== Probable fatty-acid-CoA ligase FadD2 (Fatty-acid-CoA synthetase) (Fatty-acid-CoA synthase) (fadD2) in Mycobacterium tuberculosis ==

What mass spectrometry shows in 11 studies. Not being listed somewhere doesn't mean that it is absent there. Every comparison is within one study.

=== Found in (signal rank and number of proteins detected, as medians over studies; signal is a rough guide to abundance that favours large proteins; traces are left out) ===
* cultured cells [#76 of 2100 (10 studies, middle half 59 to 100)]

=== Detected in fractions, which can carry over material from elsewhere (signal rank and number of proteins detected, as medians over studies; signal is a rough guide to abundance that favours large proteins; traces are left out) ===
* cultured cells, culture medium [#180 of 730 (1 study)]

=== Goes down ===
* acid stress pH 4.5 vs pH 6.5 — culture filtrate of Mycobacterium tuberculosis clinical isolate S169 cultures — 3.2× (n=3)